== TCA cycle intermediates and related organic acids in human serum from control surgical patients ==

Serum was collected from control patients, donated through a tissue bank that also enrolled pancreatic cancer patients undergoing surgery. Twelve TCA cycle intermediates and related acids were quantified by targeted GC-MS, including lactate, the end product of glycolysis, and glutamate and aspartate, which exchange carbon with the cycle through transamination.

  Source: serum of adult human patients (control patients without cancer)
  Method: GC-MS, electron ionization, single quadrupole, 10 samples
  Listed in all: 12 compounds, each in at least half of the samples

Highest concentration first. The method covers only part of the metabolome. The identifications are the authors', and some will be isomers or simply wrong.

Rank	Molecule
1	Lactic acid
2	Citric acid
3	Glutamic acid
4	2-Oxoglutaric acid
5	Malic acid
6	Aspartic acid
7	Succinic acid
8	Fumaric acid
9	cis-Aconitic acid
10	Isocitric acid
11	2-Hydroxyglutaric acid
12	Oxaloacetic acid

Lactate far exceeds every other acid measured, consistent with its millimolar level in circulating blood. Citrate and glutamate follow, while oxaloacetate, which is unstable and rapidly turned over, is barely detectable.